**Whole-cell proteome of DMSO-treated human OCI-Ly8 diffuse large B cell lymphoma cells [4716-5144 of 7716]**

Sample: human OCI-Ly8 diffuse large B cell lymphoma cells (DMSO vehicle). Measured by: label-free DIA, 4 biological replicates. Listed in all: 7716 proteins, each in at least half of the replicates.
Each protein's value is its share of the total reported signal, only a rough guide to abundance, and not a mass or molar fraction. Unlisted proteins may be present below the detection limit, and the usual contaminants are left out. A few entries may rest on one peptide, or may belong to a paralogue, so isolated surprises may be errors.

PDP1 [Q9P0J1]: 9.4 ppm; WIPI2 [Q9Y4P8]: 9.4 ppm; MYO1F [O00160]: 9.4 ppm; PLEK [P08567]: 9.4 ppm; GBP1 [P32455]: 9.4 ppm; UBE2R2 [Q712K3]: 9.4 ppm; PLSCR3 [Q9NRY6]: 9.4 ppm; THNSL1 [Q8IYQ7]: 9.4 ppm; ACOX3 [O15254]: 9.4 ppm; CMTM6 [Q9NX76]: 9.4 ppm; TP53BP2 [Q13625]: 9.4 ppm; WDCP [Q9H6R7]: 9.4 ppm; PI4K2B [Q8TCG2]: 9.4 ppm; COIL [P38432]: 9.4 ppm; TDRKH [Q9Y2W6]: 9.4 ppm; UHRF2 [Q96PU4]: 9.4 ppm; C2CD5 [Q86YS7]: 9.4 ppm; CENPE [Q02224]: 9.4 ppm; HAUS5 [O94927]: 9.4 ppm; ERI1 [Q8IV48]: 9.3 ppm; COX18 [Q8N8Q8]: 9.3 ppm; PITPNM1 [O00562]: 9.3 ppm; DIRAS1 [O95057]: 9.3 ppm; PRDM10 [Q9NQV6]: 9.3 ppm; GAPT [Q8N292]: 9.3 ppm; CERT1 [Q9Y5P4]: 9.3 ppm.
IL1RAP [Q9NPH3]: 9.3 ppm; NOTCH2 [Q04721]: 9.3 ppm; PTCD2 [Q8WV60]: 9.3 ppm; MMACHC [Q9Y4U1]: 9.3 ppm; TRIO [O75962]: 9.3 ppm; ATAD2B [Q9ULI0]: 9.3 ppm; SLC44A2 [Q8IWA5]: 9.3 ppm; ETFDH [Q16134]: 9.3 ppm; RPAP1 [Q9BWH6]: 9.2 ppm; FRMD8 [Q9BZ67]: 9.2 ppm; RAMAC [Q9BTL3]: 9.2 ppm; MSMO1 [Q15800]: 9.2 ppm; ACADSB [P45954]: 9.2 ppm; ENTR1 [Q96C92]: 9.2 ppm; GNB1L [Q9BYB4]: 9.2 ppm; PPFIBP1 [Q86W92]: 9.2 ppm; SRSF8 [Q9BRL6]: 9.2 ppm; LUC7L3 [O95232]: 9.1 ppm; PFDN6 [O15212]: 9.1 ppm; D2HGDH [Q8N465]: 9.1 ppm; GALM [Q96C23]: 9.1 ppm; BLOC1S4 [Q9NUP1]: 9.1 ppm; CAMK1D [Q8IU85]: 9.1 ppm; LRP10 [Q7Z4F1]: 9.1 ppm; TRPV2 [Q9Y5S1]: 9.1 ppm; TOR1B [O14657]: 9.1 ppm.
FBXO7 [Q9Y3I1]: 9.1 ppm; SYS1 [Q8N2H4]: 9.1 ppm; NFRKB [Q6P4R8]: 9.1 ppm; NFKB2 [Q00653]: 9.1 ppm; METTL2B [Q6P1Q9]: 9.1 ppm; ZYG11B [Q9C0D3]: 9.1 ppm; ZNF148 [Q9UQR1]: 9.1 ppm; NGLY1 [Q96IV0]: 9.1 ppm; E2F5 [Q15329]: 9.1 ppm; TDP1 [Q9NUW8]: 9.1 ppm; C1orf174 [Q8IYL3]: 9.1 ppm; SARS2 [Q9NP81]: 9.1 ppm; DDX11L8 [A8MPP1]: 9.1 ppm; HIP1 [O00291]: 9.1 ppm; GCAT [O75600]: 9.1 ppm; PPFIBP2 [Q8ND30]: 9.1 ppm; TIMM22 [Q9Y584]: 9 ppm; SF3B5 [Q9BWJ5]: 9 ppm; YIF1B [Q5BJH7]: 9 ppm; ZBTB11 [O95625]: 9 ppm; ZNF346 [Q9UL40]: 9 ppm; ABI3 [Q9P2A4]: 9 ppm; THEMIS2 [Q5TEJ8]: 9 ppm; SMG7 [Q92540]: 9 ppm; PISD [Q9UG56]: 9 ppm; ATG12 [O94817]: 9 ppm.
FBXO5 [Q9UKT4]: 9 ppm; POGLUT2 [Q6UW63]: 9 ppm; TRIM27 [P14373]: 9 ppm; UTP23 [Q9BRU9]: 9 ppm; SNRNP27 [Q8WVK2]: 9 ppm; CEP78 [Q5JTW2]: 8.9 ppm; ACY3 [Q96HD9]: 8.9 ppm; SCLY [Q96I15]: 8.9 ppm; RELB [Q01201]: 8.9 ppm; SENP6 [Q9GZR1]: 8.9 ppm; OBI1 [Q5W0B1]: 8.9 ppm; MAP3K3 [Q99759]: 8.9 ppm; SRBD1 [Q8N5C6]: 8.9 ppm; HEATR5B [Q9P2D3]: 8.9 ppm; SCAF1 [Q9H7N4]: 8.9 ppm; ZNRD2 [O60232]: 8.9 ppm; CYB5R2 [Q6BCY4]: 8.9 ppm; MYL6B [P14649]: 8.9 ppm; POGLUT1 [Q8NBL1]: 8.9 ppm; DOHH [Q9BU89]: 8.9 ppm; TUBA1A [Q71U36]: 8.9 ppm; ARL8A [Q96BM9]: 8.9 ppm; RIPK2 [O43353]: 8.9 ppm; RETSAT [Q6NUM9]: 8.9 ppm; CTSH [P09668]: 8.9 ppm; FCF1 [Q9Y324]: 8.9 ppm.
NDUFAB1 [O14561]: 8.8 ppm; CDC6 [Q99741]: 8.8 ppm; CHTF8 [P0CG13]: 8.8 ppm; CTDSPL2 [Q05D32]: 8.8 ppm; DCAF16 [Q9NXF7]: 8.8 ppm; ECT2 [Q9H8V3]: 8.8 ppm; TOM1 [O60784]: 8.8 ppm; NPC1 [O15118]: 8.8 ppm; CRYBG3 [Q68DQ2]: 8.8 ppm; CENPL [Q8N0S6]: 8.8 ppm; HERC1 [Q15751]: 8.8 ppm; WDR83 [Q9BRX9]: 8.8 ppm; PDE6D [O43924]: 8.8 ppm; HLTF [Q14527]: 8.8 ppm; GUSB [P08236]: 8.7 ppm; TRAPPC6B [Q86SZ2]: 8.7 ppm; LEF1 [Q9UJU2]: 8.7 ppm; TRPT1 [Q86TN4]: 8.7 ppm; SPECC1 [Q5M775]: 8.7 ppm; FNDC3A [Q9Y2H6]: 8.7 ppm; NEK6 [Q9HC98]: 8.7 ppm; EMB [Q6PCB8]: 8.7 ppm; HMGN3 [Q15651]: 8.7 ppm; CCM2 [Q9BSQ5]: 8.7 ppm; DUS1L [Q6P1R4]: 8.7 ppm; UFSP2 [Q9NUQ7]: 8.7 ppm.
LCK [P06239]: 8.7 ppm; ERLEC1 [Q96DZ1]: 8.7 ppm; NOL12 [Q9UGY1]: 8.7 ppm; RREB1 [Q92766]: 8.7 ppm; CIAO2B [Q9Y3D0]: 8.6 ppm; SIRT1 [Q96EB6]: 8.6 ppm; DCP1B [Q8IZD4]: 8.6 ppm; GPT2 [Q8TD30]: 8.6 ppm; AFG2A [Q8NB90]: 8.6 ppm; INTS10 [Q9NVR2]: 8.6 ppm; NDUFV3 [P56181]: 8.6 ppm, seen in 3 of 4; LIMK2 [P53671]: 8.6 ppm; BORCS5 [Q969J3]: 8.6 ppm; ANKRD29 [Q8N6D5]: 8.6 ppm, seen in 3 of 4; GTF3C6 [Q969F1]: 8.6 ppm; SIT1 [Q9Y3P8]: 8.6 ppm; KIDINS220 [Q9ULH0]: 8.6 ppm; CYLD [Q9NQC7]: 8.6 ppm; MAFK [O60675]: 8.6 ppm; SMG9 [Q9H0W8]: 8.6 ppm; HTRA2 [O43464]: 8.6 ppm; SENP1 [Q9P0U3]: 8.6 ppm; RNASEH1 [O60930]: 8.6 ppm; ANO6 [Q4KMQ2]: 8.6 ppm; NADK [O95544]: 8.6 ppm; USP28 [Q96RU2]: 8.6 ppm.
CELF2 [O95319]: 8.5 ppm; COQ7 [Q99807]: 8.5 ppm; PLEKHA3 [Q9HB20]: 8.5 ppm; CD46 [P15529]: 8.5 ppm; TSEN54 [Q7Z6J9]: 8.5 ppm; DNM3 [Q9UQ16]: 8.5 ppm; ZNF277 [Q9NRM2]: 8.5 ppm; SAMD9L [Q8IVG5]: 8.5 ppm; ZNFX1 [Q9P2E3]: 8.5 ppm; PUS10 [Q3MIT2]: 8.5 ppm; SMAD5 [Q99717]: 8.5 ppm; NSD2 [O96028]: 8.5 ppm; BRF1 [Q92994]: 8.5 ppm; ATF7IP [Q6VMQ6]: 8.5 ppm; SIRT6 [Q8N6T7]: 8.5 ppm; LMBRD2 [Q68DH5]: 8.5 ppm; NQO2 [P16083]: 8.5 ppm; METTL26 [Q96S19]: 8.5 ppm; NAA38 [Q9BRA0]: 8.5 ppm; TMEM259 [Q4ZIN3]: 8.5 ppm; NMRAL1 [Q9HBL8]: 8.5 ppm; XRN1 [Q8IZH2]: 8.5 ppm; SELENOS [Q9BQE4]: 8.4 ppm; COG1 [Q8WTW3]: 8.4 ppm; ZNF146 [Q15072]: 8.4 ppm; SETMAR [Q53H47]: 8.4 ppm.
TRAPPC1 [Q9Y5R8]: 8.4 ppm; KLC2 [Q9H0B6]: 8.4 ppm; RUNX1 [Q01196]: 8.4 ppm; SLC39A10 [Q9ULF5]: 8.4 ppm; EYA3 [Q99504]: 8.4 ppm; SNX29 [Q8TEQ0]: 8.4 ppm; DCAF11 [Q8TEB1]: 8.4 ppm; ZFP36L2 [P47974]: 8.4 ppm; YIPF3 [Q9GZM5]: 8.4 ppm; IRF2BP1 [Q8IU81]: 8.4 ppm; LIPA [P38571]: 8.4 ppm; AGPAT2 [O15120]: 8.4 ppm; ARMH3 [Q5T2E6]: 8.4 ppm; LRIG1 [Q96JA1]: 8.4 ppm; RIPOR1 [Q6ZS17]: 8.4 ppm; PCNT [O95613]: 8.4 ppm; CCDC85B [Q15834]: 8.4 ppm; LIPE [Q05469]: 8.4 ppm; STXBP1 [P61764]: 8.3 ppm; TRIM11 [Q96F44]: 8.3 ppm; RPUSD3 [Q6P087]: 8.3 ppm; TMEM256 [Q8N2U0]: 8.3 ppm; TXNDC15 [Q96J42]: 8.3 ppm; DDAH2 [O95865]: 8.3 ppm; TYW1 [Q9NV66]: 8.3 ppm; SETDB1 [Q15047]: 8.3 ppm.
CIZ1 [Q9ULV3]: 8.3 ppm; STRN4 [Q9NRL3]: 8.3 ppm; VMA21 [Q3ZAQ7]: 8.3 ppm; MRPL32 [Q9BYC8]: 8.3 ppm; KNSTRN [Q9Y448]: 8.3 ppm; NLRX1 [Q86UT6]: 8.3 ppm; PNPLA8 [Q9NP80]: 8.2 ppm; OGFRL1 [Q5TC84]: 8.2 ppm; KCTD9 [Q7L273]: 8.2 ppm; ZNG1B [Q8IUF1]: 8.2 ppm; CTSB [P07858]: 8.2 ppm; RIOK2 [Q9BVS4]: 8.2 ppm; ZNF430 [Q9H8G1]: 8.2 ppm; TAF2 [Q6P1X5]: 8.2 ppm; PLD4 [Q96BZ4]: 8.2 ppm; PLIN2 [Q99541]: 8.2 ppm; RARS2 [Q5T160]: 8.2 ppm; TTC39C [Q8N584]: 8.2 ppm; NTPCR [Q9BSD7]: 8.2 ppm; ASB6 [Q9NWX5]: 8.1 ppm; TMEM258 [P61165]: 8.1 ppm; TAF8 [Q7Z7C8]: 8.1 ppm; DENND3 [A2RUS2]: 8.1 ppm; WDR62 [O43379]: 8.1 ppm; DAP [P51397]: 8.1 ppm, seen in 3 of 4; DMAC2L [Q99766]: 8.1 ppm.
UBL7 [Q96S82]: 8.1 ppm; TTC5 [Q8N0Z6]: 8.1 ppm; PKMYT1 [Q99640]: 8.1 ppm; GOLGA5 [Q8TBA6]: 8.1 ppm; ZNF101 [Q8IZC7]: 8.1 ppm; HIF1AN [Q9NWT6]: 8.1 ppm; PFKFB3 [Q16875]: 8.1 ppm; NENF [Q9UMX5]: 8.1 ppm; SLC20A1 [Q8WUM9]: 8.1 ppm; ABI2 [Q9NYB9]: 8 ppm; SEPHS2 [Q99611]: 8 ppm; VAV3 [Q9UKW4]: 8 ppm; NLRP1 [Q9C000]: 8 ppm; EML2 [O95834]: 8 ppm; POM121C [A8CG34]: 8 ppm; CBX2 [Q14781]: 8 ppm; RNPC3 [Q96LT9]: 8 ppm; ISCA1 [Q9BUE6]: 8 ppm; ZNF581 [Q9P0T4]: 8 ppm; SLC7A6 [Q92536]: 8 ppm; DVL3 [Q92997]: 8 ppm; GPM6A [P51674]: 8 ppm; WDTC1 [Q8N5D0]: 8 ppm; DESI1 [Q6ICB0]: 8 ppm; CIR1 [Q86X95]: 8 ppm; SRXN1 [Q9BYN0]: 8 ppm.
RIPK1 [Q13546]: 8 ppm; INSR [P06213]: 8 ppm; CRELD2 [Q6UXH1]: 8 ppm; SLC7A6OS [Q96CW6]: 8 ppm; STARD3 [Q14849]: 8 ppm; STK38L [Q9Y2H1]: 7.9 ppm; ZEB2 [O60315]: 7.9 ppm; RABGAP1L [Q5R372]: 7.9 ppm; SCFD2 [Q8WU76]: 7.9 ppm; VPS8 [Q8N3P4]: 7.9 ppm; SLC33A1 [O00400]: 7.9 ppm; STRIP1 [Q5VSL9]: 7.9 ppm; ZNF451 [Q9Y4E5]: 7.9 ppm; ASDURF [L0R819]: 7.9 ppm; Immunoglobulin gamma-1 heavy chain (P0DOX5): 7.9 ppm; GLTP [Q9NZD2]: 7.9 ppm; TMEM102 [Q8N9M5]: 7.9 ppm; CENPC [Q03188]: 7.9 ppm; NDUFAF1 [Q9Y375]: 7.9 ppm; ARRB1 [P49407]: 7.9 ppm; DCUN1D4 [Q92564]: 7.9 ppm; PFDN4 [Q9NQP4]: 7.9 ppm; TMEM135 [Q86UB9]: 7.9 ppm; UBE2C [O00762]: 7.9 ppm; NTHL1 [P78549]: 7.9 ppm; BIN3 [Q9NQY0]: 7.8 ppm.
PCTP [Q9UKL6]: 7.8 ppm; ZCCHC3 [Q9NUD5]: 7.8 ppm; REEP3 [Q6NUK4]: 7.8 ppm; POLR3D [P05423]: 7.8 ppm; IFT74 [Q96LB3]: 7.8 ppm; NDUFAF3 [Q9BU61]: 7.8 ppm; BLOC1S6 [Q9UL45]: 7.8 ppm; GRAMD4 [Q6IC98]: 7.8 ppm; ERBIN [Q96RT1]: 7.8 ppm; RASSF5 [Q8WWW0]: 7.8 ppm; IL18 [Q14116]: 7.8 ppm; LAPTM4A [Q15012]: 7.8 ppm; TBC1D2B [Q9UPU7]: 7.8 ppm; COG3 [Q96JB2]: 7.8 ppm; RIC8B [Q9NVN3]: 7.8 ppm; NCEH1 [Q6PIU2]: 7.8 ppm; HOOK3 [Q86VS8]: 7.8 ppm; TMEM177 [Q53S58]: 7.8 ppm; RBMXL1 [Q96E39]: 7.8 ppm; GMEB1 [Q9Y692]: 7.7 ppm; KDSR [Q06136]: 7.7 ppm; ATXN3 [P54252]: 7.7 ppm; TMEM131L [A2VDJ0]: 7.7 ppm; METTL17 [Q9H7H0]: 7.7 ppm; LUZP1 [Q86V48]: 7.7 ppm; PHKG2 [P15735]: 7.7 ppm.
TPCN1 [Q9ULQ1]: 7.7 ppm; CRIPT [Q9P021]: 7.7 ppm; TYW3 [Q6IPR3]: 7.7 ppm; CRCP [O75575]: 7.7 ppm; RAB5IF [Q9BUV8]: 7.7 ppm; GHDC [Q8N2G8]: 7.7 ppm; FADS1 [O60427]: 7.7 ppm; AGAP2 [Q99490]: 7.7 ppm; ATG4B [Q9Y4P1]: 7.7 ppm; CROCC [Q5TZA2]: 7.7 ppm; NFATC2IP [Q8NCF5]: 7.7 ppm; L3MBTL3 [Q96JM7]: 7.7 ppm; SUV39H1 [O43463]: 7.6 ppm; RTN2 [O75298]: 7.6 ppm, seen in 3 of 4; NTAN1 [Q96AB6]: 7.6 ppm; CENPK [Q9BS16]: 7.6 ppm; CCDC134 [Q9H6E4]: 7.6 ppm; WASH6P [Q9NQA3]: 7.6 ppm; TMLHE [Q9NVH6]: 7.6 ppm; SCAMP4 [Q969E2]: 7.6 ppm; PAK4 [O96013]: 7.6 ppm; RB1CC1 [Q8TDY2]: 7.6 ppm; RPS6KA4 [O75676]: 7.6 ppm; WEE1 [P30291]: 7.6 ppm; CPNE7 [Q9UBL6]: 7.6 ppm; MKRN2 [Q9H000]: 7.6 ppm.
BASP1 [P80723]: 7.5 ppm; DEGS1 [O15121]: 7.5 ppm; MAN1B1 [Q9UKM7]: 7.5 ppm; EMC6 [Q9BV81]: 7.5 ppm; PTEN [P60484]: 7.5 ppm; RNF220 [Q5VTB9]: 7.5 ppm; TRIP11 [Q15643]: 7.5 ppm; MELTF [P08582]: 7.5 ppm; BRIP1 [Q9BX63]: 7.5 ppm; SMG6 [Q86US8]: 7.5 ppm; ADAM17 [P78536]: 7.5 ppm; UCKL1 [Q9NWZ5]: 7.5 ppm; MASTL [Q96GX5]: 7.5 ppm; CDC7 [O00311]: 7.5 ppm; GALNT14 [Q96FL9]: 7.5 ppm; ALAS1 [P13196]: 7.4 ppm; F2RL3 [Q96RI0]: 7.4 ppm; RAB24 [Q969Q5]: 7.4 ppm; CDKN2C [P42773]: 7.4 ppm; PAXX [Q9BUH6]: 7.4 ppm; IKBKB [O14920]: 7.4 ppm; GLCCI1 [Q86VQ1]: 7.4 ppm; ZNF691 [Q5VV52]: 7.4 ppm; GABPB1 [Q06547]: 7.4 ppm; GRK6 [P43250]: 7.4 ppm; NFATC1 [O95644]: 7.4 ppm.
HSPA2 [P54652]: 7.4 ppm; RC3H1 [Q5TC82]: 7.4 ppm; PPP1R12C [Q9BZL4]: 7.4 ppm; CLN3 [Q13286]: 7.4 ppm; MT-ND1 [P03886]: 7.4 ppm; KBTBD4 [Q9NVX7]: 7.4 ppm; EMSY [Q7Z589]: 7.3 ppm; COA6 [Q5JTJ3]: 7.3 ppm; PRR12 [Q9ULL5]: 7.3 ppm; PAN3 [Q58A45]: 7.3 ppm; PEA15 [Q15121]: 7.3 ppm; TBP [P20226]: 7.3 ppm; FAM78A [Q5JUQ0]: 7.3 ppm; TRIT1 [Q9H3H1]: 7.3 ppm; WDR59 [Q6PJI9]: 7.3 ppm; THADA [Q6YHU6]: 7.3 ppm; GIMAP4 [Q9NUV9]: 7.3 ppm; DDX60 [Q8IY21]: 7.3 ppm, seen in 2 of 4; BLK [P51451]: 7.3 ppm; JMJD6 [Q6NYC1]: 7.3 ppm; DENND2D [Q9H6A0]: 7.3 ppm; DNAJB4 [Q9UDY4]: 7.3 ppm; SELENOT [P62341]: 7.3 ppm; ELMO2 [Q96JJ3]: 7.3 ppm; SGF29 [Q96ES7]: 7.3 ppm; BAG4 [O95429]: 7.3 ppm.
XPC [Q01831]: 7.2 ppm; TASOR2 [Q5VWN6]: 7.2 ppm; NDOR1 [Q9UHB4]: 7.2 ppm; C2CD2L [O14523]: 7.2 ppm; ATG2B [Q96BY7]: 7.2 ppm; IFNGR1 [P15260]: 7.2 ppm; SFN [P31947]: 7.2 ppm, seen in 3 of 4; MLKL [Q8NB16]: 7.2 ppm; PRPF18 [Q99633]: 7.2 ppm; RAPGEF6 [Q8TEU7]: 7.2 ppm; ZNF292 [O60281]: 7.2 ppm; MRPL35 [Q9NZE8]: 7.2 ppm; UQCC2 [Q9BRT2]: 7.2 ppm; AUTS2 [Q8WXX7]: 7.2 ppm; PCCB [P05166]: 7.2 ppm; PCED1B [Q96HM7]: 7.2 ppm; ZNF639 [Q9UID6]: 7.2 ppm; LSM1 [O15116]: 7.2 ppm; TMEM160 [Q9NX00]: 7.2 ppm; ALOX5 [P09917]: 7.2 ppm; DPM3 [Q9P2X0]: 7.2 ppm; TRIM26 [Q12899]: 7.2 ppm; ZNF655 [Q8N720]: 7.2 ppm; FBXL12 [Q9NXK8]: 7.1 ppm; DCAF8 [Q5TAQ9]: 7.1 ppm; ACOX1 [Q15067]: 7.1 ppm.
BTBD10 [Q9BSF8]: 7.1 ppm; CWC25 [Q9NXE8]: 7.1 ppm; INO80E [Q8NBZ0]: 7.1 ppm; TNFAIP8L2 [Q6P589]: 7.1 ppm; RUFY3 [Q7L099]: 7.1 ppm; APOBEC3C [Q9NRW3]: 7.1 ppm; MEF2A [Q02078]: 7.1 ppm; SERPINB8 [P50452]: 7.1 ppm; SMYD2 [Q9NRG4]: 7.1 ppm; MIB1 [Q86YT6]: 7.1 ppm; ARHGAP5 [Q13017]: 7.1 ppm; MRM2 [Q9UI43]: 7.1 ppm; ZNF830 [Q96NB3]: 7 ppm.